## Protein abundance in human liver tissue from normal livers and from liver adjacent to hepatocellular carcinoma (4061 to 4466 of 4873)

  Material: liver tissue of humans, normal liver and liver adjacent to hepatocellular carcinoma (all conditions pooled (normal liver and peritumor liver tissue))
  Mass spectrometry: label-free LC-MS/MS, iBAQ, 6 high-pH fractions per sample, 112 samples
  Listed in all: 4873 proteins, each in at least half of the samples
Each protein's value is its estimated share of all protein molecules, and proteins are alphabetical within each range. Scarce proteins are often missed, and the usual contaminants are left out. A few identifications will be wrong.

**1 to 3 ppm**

| gene | protein id | protein |
| --- | --- | --- |
| AAK1 | Q2M2I8 | AP2-associated protein kinase 1 |
| AAR2 | Q9Y312 | Protein AAR2 homolog |
| ABCF2 | Q9UG63 | ATP-binding cassette sub-family F member 2 |
| ABCG5 | Q9H222 | ATP-binding cassette sub-family G member 5 |
| ABLIM1 | O14639 | Actin-binding LIM protein 1 |
| ACAP2 | Q15057 | Arf-GAP with coiled-coil, ANK repeat and PH domain-containing protein 2 |
| ACE | P12821 | Angiotensin-converting enzyme |
| ACP6 | Q9NPH0 | Lysophosphatidic acid phosphatase type 6 |
| ADA2 | Q9NZK5 | Adenosine deaminase 2 |
| AGAP3 | Q96P47 | Arf-GAP with GTPase, ANK repeat and PH domain-containing protein 3 |
| AGO2 | Q9UKV8 | Protein argonaute-2 |
| ANKMY2 | Q8IV38 | Ankyrin repeat and MYND domain-containing protein 2 |
| ANTXR2 | P58335 | Anthrax toxin receptor 2 |
| APOA5 | Q6Q788 | Apolipoprotein A-V |
| APPL2 | Q8NEU8 | DCC-interacting protein 13-beta |
| ARFGAP1 | Q8N6T3 | ADP-ribosylation factor GTPase-activating protein 1 |
| ARFGEF1 | Q9Y6D6 | Brefeldin A-inhibited guanine nucleotide-exchange protein 1 |
| ARFIP2 | P53365 | Arfaptin-2 |
| ARFRP1 | Q13795 | ADP-ribosylation factor-related protein 1 |
| ARHGEF40 | Q8TER5 | Rho guanine nucleotide exchange factor 40 |
| ARL15 | Q9NXU5 | ADP-ribosylation factor-like protein 15 |
| ARSB | P15848 | Arylsulfatase B |
| ASB9 | Q96DX5 | Ankyrin repeat and SOCS box protein 9 |
| ASPA | P45381 | Aspartoacylase |
| ATP2A3 | Q93084 | Sarcoplasmic/endoplasmic reticulum calcium ATPase 3 |
| B3GLCT | Q6Y288 | Beta-1,3-glucosyltransferase |
| BECN1 | Q14457 | Beclin-1 |
| BMP2K | Q9NSY1 | BMP-2-inducible protein kinase |
| BUD31 | P41223 | Protein BUD31 homolog |
| C2CD5 | Q86YS7 | C2 domain-containing protein 5 |
| CAPN7 | Q9Y6W3 | Calpain-7 |
| CASP7 | P55210 | Caspase-7 |
| CC2D1A | Q6P1N0 | Coiled-coil and C2 domain-containing protein 1A |
| CCDC6 | Q16204 | Coiled-coil domain-containing protein 6 |
| CCT6B | Q92526 | T-complex protein 1 subunit zeta-2 |
| CD300A | Q9UGN4 | CMRF35-like molecule 8 |
| CDC16 | Q13042 | Cell division cycle protein 16 homolog |
| CDC23 | Q9UJX2 | Cell division cycle protein 23 homolog |
| CDH13 | P55290 | Cadherin-13 |
| CEBPZ | Q03701 | CCAAT/enhancer-binding protein zeta |
| CERS6 | Q6ZMG9 | Ceramide synthase 6 |
| CFAP20 | Q9Y6A4 | Cilia- and flagella-associated protein 20 |
| CIB1 | Q99828 | Calcium and integrin-binding protein 1 |
| CKAP5 | Q14008 | Cytoskeleton-associated protein 5 |
| COL3A1 | P02461 | Collagen alpha-1(III) chain |
| COL5A2 | P05997 | Collagen alpha-2(V) chain |
| COMMD10 | Q9Y6G5 | COMM domain-containing protein 10 |
| COX18 | Q8N8Q8 | Cytochrome c oxidase assembly protein COX18, mitochondrial |
| CPN1 | P15169 | Carboxypeptidase N catalytic chain |
| CPSF2 | Q9P2I0 | Cleavage and polyadenylation specificity factor subunit 2 |
| CRNKL1 | Q9BZJ0 | Crooked neck-like protein 1 |
| CSTF3 | Q12996 | Cleavage stimulation factor subunit 3 |
| CTBP2 | P56545 | C-terminal-binding protein 2 |
| CTBS | Q01459 | Di-N-acetylchitobiase |
| CUX1 | Q13948 | Protein CASP |
| CYFIP2 | Q96F07 | Cytoplasmic FMR1-interacting protein 2 |
| DDX39A | O00148 | ATP-dependent RNA helicase DDX39A |
| DDX47 | Q9H0S4 | Probable ATP-dependent RNA helicase DDX47 |
| DDX56 | Q9NY93 | Probable ATP-dependent RNA helicase DDX56 |
| DDX60 | Q8IY21 | Probable ATP-dependent RNA helicase DDX60 |
| DGAT2 | Q96PD7 | Diacylglycerol O-acyltransferase 2 |
| DHX30 | Q7L2E3 | ATP-dependent RNA helicase DHX30 |
| DUT | P33316 | Deoxyuridine 5'-triphosphate nucleotidohydrolase, mitochondrial |
| EDEM2 | Q9BV94 | ER degradation-enhancing alpha-mannosidase-like protein 2 |
| EHBP1 | Q8NDI1 | EH domain-binding protein 1 |
| ELMO2 | Q96JJ3 | Engulfment and cell motility protein 2 |
| EMILIN2 | Q9BXX0 | EMILIN-2 |
| ENPP4 | Q9Y6X5 | Bis(5'-adenosyl)-triphosphatase ENPP4 |
| EPM2AIP1 | Q7L775 | EPM2A-interacting protein 1 |
| EXOC7 | Q9UPT5 | Exocyst complex component 7 |
| EXOSC6 | Q5RKV6 | Exosome complex component MTR3 |
| F10 | P00742 | Coagulation factor X |
| F11 | P03951 | Coagulation factor XI |
| F5 | P12259 | Coagulation factor V |
| FADS2 | O95864 | Acyl-CoA 6-desaturase |
| FAF1 | Q9UNN5 | FAS-associated factor 1 |
| FASTKD5 | Q7L8L6 | FAST kinase domain-containing protein 5, mitochondrial |
| FCN2 | Q15485 | Ficolin-2 |
| GABPA | Q06546 | GA-binding protein alpha chain |
| GBA2 | Q9HCG7 | Non-lysosomal glucosylceramidase |
| GBP2 | P32456 | Guanylate-binding protein 2 |
| GK2 | Q14410 | Glycerol kinase 2 |
| GLT8D1 | Q68CQ7 | Glycosyltransferase 8 domain-containing protein 1 |
| GOLGA4 | Q13439 | Golgin subfamily A member 4 |
| GOPC | Q9HD26 | Golgi-associated PDZ and coiled-coil motif-containing protein |
| GPN1 | Q9HCN4 | GPN-loop GTPase 1 |
| GRK2 | P25098 | Beta-adrenergic receptor kinase 1 |
| GRWD1 | Q9BQ67 | Glutamate-rich WD repeat-containing protein 1 |
| GTPBP1 | O00178 | GTP-binding protein 1 |
| GUK1 | Q16774 | Guanylate kinase |
| GZMA | P12544 | Granzyme A |
| HCFC1 | P51610 | Host cell factor 1 |
| HSPA12B | Q96MM6 | Heat shock 70 kDa protein 12B |
| HTT | P42858 | Huntingtin |
| IK | Q13123 | Protein Red |
| IKBKG | Q9Y6K9 | NF-kappa-B essential modulator |
| IMPA2 | O14732 | Inositol monophosphatase 2 |
| KBTBD11 | O94819 | Kelch repeat and BTB domain-containing protein 11 |
| LEPR | P48357 | Leptin receptor |
| LIMA1 | Q9UHB6 | LIM domain and actin-binding protein 1 |
| LIMD1 | Q9UGP4 | LIM domain-containing protein 1 |
| LRATD2 | Q96KN1 | Protein LRATD2 |
| LRSAM1 | Q6UWE0 | E3 ubiquitin-protein ligase LRSAM1 |
| LZTFL1 | Q9NQ48 | Leucine zipper transcription factor-like protein 1 |
| MAN1B1 | Q9UKM7 | Endoplasmic reticulum mannosyl-oligosaccharide 1,2-alpha-mannosidase |
| MAPKAPK2 | P49137 | MAP kinase-activated protein kinase 2 |
| MAPRE3 | Q9UPY8 | Microtubule-associated protein RP/EB family member 3 |
| MATN2 | O00339 | Matrilin-2 |
| MCL1 | Q07820 | Induced myeloid leukemia cell differentiation protein Mcl-1 |
| MEAK7 | Q6P9B6 | MTOR-associated protein MEAK7 |
| MFSD10 | Q14728 | Major facilitator superfamily domain-containing protein 10 |
| MLXIPL | Q9NP71 | Carbohydrate-responsive element-binding protein |
| MMRN1 | Q13201 | Multimerin-1 |
| MOCOS | Q96EN8 | Molybdenum cofactor sulfurase |
| MPP1 | Q00013 | 55 kDa erythrocyte membrane protein |
| MRPL28 | Q13084 | Large ribosomal subunit protein bL28m |
| MRPL45 | Q9BRJ2 | Large ribosomal subunit protein mL45 |
| MRPS10 | P82664 | Small ribosomal subunit protein uS10m |
| MRPS18B | Q9Y676 | Small ribosomal subunit protein mS40 |
| MRPS26 | Q9BYN8 | Small ribosomal subunit protein mS26 |
| MSH2 | P43246 | DNA mismatch repair protein Msh2 |
| MTMR1 | Q13613 | Phosphatidylinositol-3-phosphate phosphatase MTMR1 |
| MTSS1 | O43312 | Protein MTSS 1 |
| NCK1 | P16333 | SH2/SH3 adapter protein NCK1 |
| NEDD4L | Q96PU5 | E3 ubiquitin-protein ligase NEDD4-like |
| NOC3L | Q8WTT2 | Nucleolar complex protein 3 homolog |
| NOS3 | P29474 | Nitric oxide synthase 3 |
| NRBP1 | Q9UHY1 | Nuclear receptor-binding protein |
| NRBP2 | Q9NSY0 | Nuclear receptor-binding protein 2 |
| NRP2 | O60462 | Neuropilin-2 |
| NSUN4 | Q96CB9 | 5-cytosine rRNA methyltransferase NSUN4 |
| NUP188 | Q5SRE5 | Nucleoporin NUP188 |
| NXF1 | Q9UBU9 | Nuclear RNA export factor 1 |
| OSBPL8 | Q9BZF1 | Oxysterol-binding protein-related protein 8 |
| OXR1 | Q8N573 | Oxidation resistance protein 1 |
| PAAF1 | Q9BRP4 | Proteasomal ATPase-associated factor 1 |
| PARP12 | Q9H0J9 | Protein mono-ADP-ribosyltransferase PARP12 |
| PARP16 | Q8N5Y8 | Protein mono-ADP-ribosyltransferase PARP16 |
| PARP4 | Q9UKK3 | Protein mono-ADP-ribosyltransferase PARP4 |
| PDE2A | O00408 | cGMP-dependent 3',5'-cyclic phosphodiesterase |
| PDS5A | Q29RF7 | Sister chromatid cohesion protein PDS5 homolog A |
| PDSS2 | Q86YH6 | All trans-polyprenyl-diphosphate synthase PDSS2 |
| PELP1 | Q8IZL8 | Proline-, glutamic acid- and leucine-rich protein 1 |
| PEX13 | Q92968 | Peroxisomal membrane protein PEX13 |
| PEX6 | Q13608 | Peroxisomal ATPase PEX6 |
| PHKA1 | P46020 | Phosphorylase b kinase regulatory subunit alpha, skeletal muscle isoform |
| PKP4 | Q99569 | Plakophilin-4 |
| PLCG2 | P16885 | 1-phosphatidylinositol 4,5-bisphosphate phosphodiesterase gamma-2 |
| PLOD2 | O00469 | Procollagen-lysine,2-oxoglutarate 5-dioxygenase 2 |
| PLVAP | Q9BX97 | Plasmalemma vesicle-associated protein |
| POLR2A | P24928 | DNA-directed RNA polymerase II subunit RPB1 |
| PPP1R12A | O14974 | Protein phosphatase 1 regulatory subunit 12A |
| PPP4R3A | Q6IN85 | Serine/threonine-protein phosphatase 4 regulatory subunit 3A |
| PPP6R1 | Q9UPN7 | Serine/threonine-protein phosphatase 6 regulatory subunit 1 |
| PRKACB | P22694 | cAMP-dependent protein kinase catalytic subunit beta |
| PRKCB | P05771 | Protein kinase C beta type |
| PROX1 | Q92786 | Prospero homeobox protein 1 |
| PRUNE1 | Q86TP1 | Exopolyphosphatase PRUNE1 |
| PTEN | P60484 | Phosphatidylinositol 3,4,5-trisphosphate 3-phosphatase and dual-specificity protein phosphatase PTEN |
| PTP4A1 | Q93096 | Protein tyrosine phosphatase type IVA 1 |
| PTPMT1 | Q8WUK0 | Phosphatidylglycerophosphatase and protein-tyrosine phosphatase 1 |
| PTPN9 | P43378 | Tyrosine-protein phosphatase non-receptor type 9 |
| PTPRA | P18433 | Receptor-type tyrosine-protein phosphatase alpha |
| PTPRJ | Q12913 | Receptor-type tyrosine-protein phosphatase eta |
| PWP2 | Q15269 | Periodic tryptophan protein 2 homolog |
| RABGAP1 | Q9Y3P9 | Rab GTPase-activating protein 1 |
| RABGEF1 | Q9UJ41 | Rab5 GDP/GTP exchange factor |
| RARS2 | Q5T160 | Probable arginine--tRNA ligase, mitochondrial |
| RASIP1 | Q5U651 | Ras-interacting protein 1 |
| RBM10 | P98175 | RNA-binding protein 10 |
| RBM12 | Q9NTZ6 | RNA-binding protein 12 |
| RBM26 | Q5T8P6 | RNA-binding protein 26 |
| RBM4/RBM4B | Q9BWF3 | RNA-binding protein 4 |
| RMC1 | Q96DM3 | Regulator of MON1-CCZ1 complex |
| RPS6KB1 | P23443 | Ribosomal protein S6 kinase beta-1 |
| SBF1 | O95248 | Myotubularin-related protein 5 |
| SEPTIN5 | Q99719 | Septin-5 |
| SETD3 | Q86TU7 | Actin-histidine N-methyltransferase |
| SH3BP1 | Q9Y3L3 | SH3 domain-binding protein 1 |
| SLC1A4 | P43007 | Neutral amino acid transporter A |
| SLC23A1 | Q9UHI7 | Solute carrier family 23 member 1 |
| SLC26A4 | O43511 | Pendrin |
| SLC2A13 | Q96QE2 | Proton myo-inositol cotransporter |
| SLC30A5 | Q8TAD4 | Proton-coupled zinc antiporter SLC30A5 |
| SLC35A1 | P78382 | CMP-sialic acid transporter |
| SLC47A1 | Q96FL8 | Multidrug and toxin extrusion protein 1 |
| SLFN5 | Q08AF3 | Schlafen family member 5 |
| SLMAP | Q14BN4 | Sarcolemmal membrane-associated protein |
| SMARCA5 | O60264 | SWI/SNF-related matrix-associated actin-dependent regulator of chromatin subfamily A member 5 |
| SMPD1 | P17405 | Sphingomyelin phosphodiesterase |
| SMPD4 | Q9NXE4 | Sphingomyelin phosphodiesterase 4 |
| SRSF11 | Q05519 | Serine/arginine-rich splicing factor 11 |
| ST3GAL6 | Q9Y274 | Type 2 lactosamine alpha-2,3-sialyltransferase |
| ST7 | Q9NRC1 | Suppressor of tumorigenicity 7 protein |
| STK10 | O94804 | Serine/threonine-protein kinase 10 |
| STK26 | Q9P289 | Serine/threonine-protein kinase 26 |
| SYMPK | Q92797 | Symplekin |
| SYNE2 | Q8WXH0 | Nesprin-2 |
| SYNE3 | Q6ZMZ3 | Nesprin-3 |
| TAB1 | Q15750 | TGF-beta-activated kinase 1 and MAP3K7-binding protein 1 |
| TANGO2 | Q6ICL3 | Transport and Golgi organization protein 2 homolog |
| TBC1D13 | Q9NVG8 | TBC1 domain family member 13 |
| TBCD | Q9BTW9 | Tubulin-specific chaperone D |
| TBCEL | Q5QJ74 | Tubulin-specific chaperone cofactor E-like protein |
| TCAF1 | Q9Y4C2 | TRPM8 channel-associated factor 1 |
| TCERG1 | O14776 | Transcription elongation regulator 1 |
| TEX10 | Q9NXF1 | Testis-expressed protein 10 |
| THOC1 | Q96FV9 | THO complex subunit 1 |
| THOC2 | Q8NI27 | THO complex subunit 2 |
| TLN2 | Q9Y4G6 | Talin-2 |
| TLR3 | O15455 | Toll-like receptor 3 |
| TMPPE | Q6ZT21 | Transmembrane protein with metallophosphoesterase domain |
| TP53I3 | Q53FA7 | Quinone oxidoreductase PIG3 |
| TP53RK | Q96S44 | EKC/KEOPS complex subunit TP53RK |
| TRAF6 | Q9Y4K3 | TNF receptor-associated factor 6 |
| TRAM2 | Q15035 | Translocating chain-associated membrane protein 2 |
| TRAPPC11 | Q7Z392 | Trafficking protein particle complex subunit 11 |
| TRIM22 | Q8IYM9 | E3 ubiquitin-protein ligase TRIM22 |
| TRIM38 | O00635 | E3 ubiquitin-protein ligase TRIM38 |
| TRIM56 | Q9BRZ2 | E3 ubiquitin-protein ligase TRIM56 |
| TRIOBP | Q9H2D6 | TRIO and F-actin-binding protein |
| TSPAN15 | O95858 | Tetraspanin-15 |
| TTC19 | Q6DKK2 | Tetratricopeptide repeat protein 19, mitochondrial |
| UBE2J1 | Q9Y385 | Ubiquitin-conjugating enzyme E2 J1 |
| UBXN1 | Q04323 | UBX domain-containing protein 1 |
| UGT3A1 | Q6NUS8 | UDP-glucuronosyltransferase 3A1 |
| VCAM1 | P19320 | Vascular cell adhesion protein 1 |
| VPS11 | Q9H270 | Vacuolar protein sorting-associated protein 11 homolog |
| VPS50 | Q96JG6 | Syndetin |
| VPS53 | Q5VIR6 | Vacuolar protein sorting-associated protein 53 homolog |
| WDR3 | Q9UNX4 | WD repeat-containing protein 3 |
| WDR36 | Q8NI36 | WD repeat-containing protein 36 |
| WDR37 | Q9Y2I8 | WD repeat-containing protein 37 |
| WDR81 | Q562E7 | WD repeat-containing protein 81 |
| WLS | Q5T9L3 | Protein wntless homolog |
| XPC | Q01831 | DNA repair protein complementing XP-C cells |

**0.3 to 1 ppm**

| gene | protein id | description |
| --- | --- | --- |
| AARSD1 | Q9BTE6 | Alanyl-tRNA editing protein Aarsd1 |
| ACSL6 | Q9UKU0 | Long-chain-fatty-acid--CoA ligase 6 |
| ADGRL2 | O95490 | Adhesion G protein-coupled receptor L2 |
| AKAP8L | Q9ULX6 | A-kinase anchor protein 8-like |
| AKAP9 | Q99996 | A-kinase anchor protein 9 |
| AKTIP | Q9H8T0 | AKT-interacting protein |
| ANK3 | Q12955 | Ankyrin-3 |
| ANKRD13A | Q8IZ07 | Ankyrin repeat domain-containing protein 13A |
| APOL1 | O14791 | Apolipoprotein L1 |
| AQR | O60306 | RNA helicase aquarius |
| ARHGAP25 | P42331 | Rho GTPase-activating protein 25 |
| ARHGEF17 | Q96PE2 | Rho guanine nucleotide exchange factor 17 |
| ARRB2 | P32121 | Beta-arrestin-2 |
| ATE1 | O95260 | Arginyl-tRNA--protein transferase 1 |
| B4GAT1 | O43505 | Beta-1,4-glucuronyltransferase 1 |
| BCCIP | Q9P287 | BRCA2 and CDKN1A-interacting protein |
| BOP1 | Q14137 | Ribosome biogenesis protein BOP1 |
| CD2AP | Q9Y5K6 | CD2-associated protein |
| CDHR2 | Q9BYE9 | Cadherin-related family member 2 |
| CDK6 | Q00534 | Cyclin-dependent kinase 6 |
| CDNF | Q49AH0 | Cerebral dopamine neurotrophic factor |
| CNPY4 | Q8N129 | Protein canopy homolog 4 |
| COG7 | P83436 | Conserved oligomeric Golgi complex subunit 7 |
| CPSF4 | O95639 | Cleavage and polyadenylation specificity factor subunit 4 |
| CTDSP1 | Q9GZU7 | Carboxy-terminal domain RNA polymerase II polypeptide A small phosphatase 1 |
| CYRIA | Q9H0Q0 | CYFIP-related Rac1 interactor A |
| DAB2 | P98082 | Disabled homolog 2 |
| DBH | P09172 | Dopamine beta-hydroxylase |
| DHX29 | Q7Z478 | ATP-dependent RNA helicase DHX29 |
| DIS3 | Q9Y2L1 | Exosome complex exonuclease RRP44 |
| DMAC2 | Q9NW81 | Distal membrane-arm assembly complex protein 2 |
| DNAJC1 | Q96KC8 | DnaJ homolog subfamily C member 1 |
| DOCK8 | Q8NF50 | Dedicator of cytokinesis protein 8 |
| EFL1 | Q7Z2Z2 | Elongation factor-like GTPase 1 |
| EPHB4 | P54760 | Ephrin type-B receptor 4 |
| ERBIN | Q96RT1 | Erbin |
| ESAM | Q96AP7 | Endothelial cell-selective adhesion molecule |
| ETNPPL | Q8TBG4 | Ethanolamine-phosphate phospho-lyase |
| FAM20A | Q96MK3 | Pseudokinase FAM20A |
| FASTKD2 | Q9NYY8 | FAST kinase domain-containing protein 2, mitochondrial |
| FCHO2 | Q0JRZ9 | F-BAR domain only protein 2 |
| FNBP1 | Q96RU3 | Formin-binding protein 1 |
| FPGT | O14772 | Fucose-1-phosphate guanylyltransferase |
| GADD45GIP1 | Q8TAE8 | Large ribosomal subunit protein mL64 |
| GBP7 | Q8N8V2 | Guanylate-binding protein 7 |
| GPAT4 | Q86UL3 | Glycerol-3-phosphate acyltransferase 4 |
| GPD1L | Q8N335 | Glycerol-3-phosphate dehydrogenase 1-like protein |
| GRTP1 | Q5TC63 | Growth hormone-regulated TBC protein 1 |
| GSK3A | P49840 | Glycogen synthase kinase-3 alpha |
| GTPBP3 | Q969Y2 | 5-taurinomethyluridine-[tRNA] synthase subunit GTPB3, mitochondrial |
| HCK | P08631 | Tyrosine-protein kinase HCK |
| HEATR1 | Q9H583 | HEAT repeat-containing protein 1 |
| HGSNAT | Q68CP4 | Heparan-alpha-glucosaminide N-acetyltransferase |
| HMBS | P08397 | Porphobilinogen deaminase |
| HOOK2 | Q96ED9 | Protein Hook homolog 2 |
| HSPA2 | P54652 | Heat shock-related 70 kDa protein 2 |
| HYCC1 | Q9BYI3 | Hyccin |
| IGBP1 | P78318 | Immunoglobulin-binding protein 1 |
| IKBKB | O14920 | Inhibitor of nuclear factor kappa-B kinase subunit beta |
| IL6ST | P40189 | Interleukin-6 receptor subunit beta |
| INTS3 | Q68E01 | Integrator complex subunit 3 |
| IPO4 | Q8TEX9 | Importin-4 |
| ITGA4 | P13612 | Integrin alpha-4 |
| ITM2B | Q9Y287 | Integral membrane protein 2B |
| ITPR3 | Q14573 | Inositol 1,4,5-trisphosphate-gated calcium channel ITPR3 |
| KDM1A | O60341 | Lysine-specific histone demethylase 1A |
| KLC1 | Q07866 | Kinesin light chain 1 |
| LEMD3 | Q9Y2U8 | Inner nuclear membrane protein Man1 |
| LIG3 | P49916 | DNA ligase 3 |
| LMCD1 | Q9NZU5 | LIM and cysteine-rich domains protein 1 |
| LSM14A | Q8ND56 | Protein LSM14 homolog A |
| MAP3K20 | Q9NYL2 | Mitogen-activated protein kinase kinase kinase 20 |
| MET | P08581 | Hepatocyte growth factor receptor |
| MIF4GD | A9UHW6 | MIF4G domain-containing protein |
| MOSPD2 | Q8NHP6 | Motile sperm domain-containing protein 2 |
| MYO1G | B0I1T2 | Unconventional myosin-Ig |
| NAALADL2 | Q58DX5 | Inactive N-acetylated-alpha-linked acidic dipeptidase-like protein 2 |
| NDUFAF6 | Q330K2 | NADH dehydrogenase (ubiquinone) complex I, assembly factor 6 |
| NECTIN3 | Q9NQS3 | Nectin-3 |
| NELFB | Q8WX92 | Negative elongation factor B |
| NELFCD | Q8IXH7 | Negative elongation factor C/D |
| NF1 | P21359 | Neurofibromin |
| NFXL1 | Q6ZNB6 | NF-X1-type zinc finger protein NFXL1 |
| NGLY1 | Q96IV0 | Peptide-N(4)-(N-acetyl-beta-glucosaminyl)asparagine amidase |
| NIPBL | Q6KC79 | Nipped-B-like protein |
| NPC1 | O15118 | NPC intracellular cholesterol transporter 1 |
| NUB1 | Q9Y5A7 | NEDD8 ultimate buster 1 |
| NUDCD1 | Q96RS6 | NudC domain-containing protein 1 |
| NUDCD3 | Q8IVD9 | NudC domain-containing protein 3 |
| NUDT19 | A8MXV4 | Acyl-coenzyme A diphosphatase NUDT19 |
| NUMB | P49757 | Protein numb homolog |
| NUP214 | P35658 | Nuclear pore complex protein Nup214 |
| PALS1 | Q8N3R9 | Protein PALS1 |
| PDCD11 | Q14690 | Protein RRP5 homolog |
| PDPK1/PDPK2P | O15530 | 3-phosphoinositide-dependent protein kinase 1 |
| PEX1 | O43933 | Peroxisomal ATPase PEX1 |
| PHAF1 | Q9BSU1 | Phagosome assembly factor 1 |
| PIGO | Q8TEQ8 | GPI ethanolamine phosphate transferase 3, catalytic subunit |
| PLA2G15 | Q8NCC3 | Lysosomal phospholipase A and acyltransferase |
| PLD1 | Q13393 | Phospholipase D1 |
| PLPP6 | Q8IY26 | Polyisoprenoid diphosphate/phosphate phosphohydrolase PLPP6 |
| PLXDC2 | Q6UX71 | Plexin domain-containing protein 2 |
| PNO1 | Q9NRX1 | RNA-binding protein PNO1 |
| POGLUT2 | Q6UW63 | Protein O-glucosyltransferase 2 |
| POLR1C | O15160 | DNA-directed RNA polymerases I and III subunit RPAC1 |
| PPP3CB | P16298 | Serine/threonine-protein phosphatase 2B catalytic subunit beta isoform |
| PRKCD | Q05655 | Protein kinase C delta type |
| PSEN1 | P49768 | Presenilin-1 |
| PTPRK | Q15262 | Receptor-type tyrosine-protein phosphatase kappa |
| QTRT2 | Q9H974 | Queuine tRNA-ribosyltransferase accessory subunit 2 |
| RABEP2 | Q9H5N1 | Rab GTPase-binding effector protein 2 |
| RALGAPA2 | Q2PPJ7 | Ral GTPase-activating protein subunit alpha-2 |
| RALGAPB | Q86X10 | Ral GTPase-activating protein subunit beta |
| RANBP6 | O60518 | Ran-binding protein 6 |
| RCL1 | Q9Y2P8 | RNA 3'-terminal phosphate cyclase-like protein |
| RCSD1 | Q6JBY9 | CapZ-interacting protein |
| RGPD3/RGPD4 | A6NKT7 | RanBP2-like and GRIP domain-containing protein 3 |
| RIMOC1 | A6NDU8 | RAB7A-interacting MON1-CCZ1 complex subunit 1 |
| RNF123 | Q5XPI4 | E3 ubiquitin-protein ligase RNF123 |
| RPF2 | Q9H7B2 | Ribosome production factor 2 homolog |
| RPTOR | Q8N122 | Regulatory-associated protein of mTOR |
| RRP12 | Q5JTH9 | RRP12-like protein |
| SELENOP | P49908 | Selenoprotein P |
| SHROOM1 | Q2M3G4 | Protein Shroom1 |
| SLC1A5 | Q15758 | Neutral amino acid transporter B(0) |
| SLC38A7 | Q9NVC3 | Sodium-coupled neutral amino acid transporter 7 |
| SMPDL3A | Q92484 | Cyclic GMP-AMP phosphodiesterase SMPDL3A |
| SOWAHC | Q53LP3 | Ankyrin repeat domain-containing protein SOWAHC |
| SPG11 | Q96JI7 | Spatacsin |
| SRRM2 | Q9UQ35 | Serine/arginine repetitive matrix protein 2 |
| STAP2 | Q9UGK3 | Signal-transducing adaptor protein 2 |
| SUPT6H | Q7KZ85 | Transcription elongation factor SPT6 |
| TBC1D22A | Q8WUA7 | TBC1 domain family member 22A |
| TBC1D23 | Q9NUY8 | TBC1 domain family member 23 |
| TDRD7 | Q8NHU6 | Tudor domain-containing protein 7 |
| TFIP11 | Q9UBB9 | Tuftelin-interacting protein 11 |
| THOC3 | Q96J01 | THO complex subunit 3 |
| TMEM209 | Q96SK2 | Transmembrane protein 209 |
| TNPO2 | O14787 | Transportin-2 |
| TOR4A | Q9NXH8 | Torsin-4A |
| TPRG1L | Q5T0D9 | Tumor protein p63-regulated gene 1-like protein |
| TRAF2 | Q12933 | TNF receptor-associated factor 2 |
| TRAPPC8 | Q9Y2L5 | Trafficking protein particle complex subunit 8 |
| TRIM4 | Q9C037 | E3 ubiquitin-protein ligase TRIM4 |
| TRIP11 | Q15643 | Thyroid receptor-interacting protein 11 |
| TUBGCP2 | Q9BSJ2 | Gamma-tubulin complex component 2 |
| UACA | Q9BZF9 | Uveal autoantigen with coiled-coil domains and ankyrin repeats |
| UBAC1 | Q9BSL1 | Ubiquitin-associated domain-containing protein 1 |
| UBAP2L | Q14157 | Ubiquitin-associated protein 2-like |
| UBE2O | Q9C0C9 | (E3-independent) E2 ubiquitin-conjugating enzyme |
| UBFD1 | O14562 | Ubiquitin domain-containing protein UBFD1 |
| UBLCP1 | Q8WVY7 | Ubiquitin-like domain-containing CTD phosphatase 1 |
| UBP1 | Q9NZI7 | Upstream-binding protein 1 |
| UBTF | P17480 | Nucleolar transcription factor 1 |
| UBXN8 | O00124 | UBX domain-containing protein 8 |
| UTP4 | Q969X6 | U3 small nucleolar RNA-associated protein 4 homolog |
| VARS2 | Q5ST30 | Valine--tRNA ligase, mitochondrial |
| VAV1 | P15498 | Proto-oncogene vav |
| VIPAS39 | Q9H9C1 | Spermatogenesis-defective protein 39 homolog |
| VPS39 | Q96JC1 | Vam6/Vps39-like protein |
| WASHC2A | Q641Q2 | WASH complex subunit 2A |
| WDR13 | Q9H1Z4 | WD repeat-containing protein 13 |
| WFS1 | O76024 | Wolframin |
| WWP1 | Q9H0M0 | NEDD4-like E3 ubiquitin-protein ligase WWP1 |
| XAB2 | Q9HCS7 | Pre-mRNA-splicing factor SYF1 |
| XPO4 | Q9C0E2 | Exportin-4 |
| YTHDF2 | Q9Y5A9 | YTH domain-containing family protein 2 |
| ZAP70 | P43403 | Tyrosine-protein kinase ZAP-70 |
| ZPR1 | O75312 | Zinc finger protein ZPR1 |
| ZRANB2 | O95218 | Zinc finger Ran-binding domain-containing protein 2 |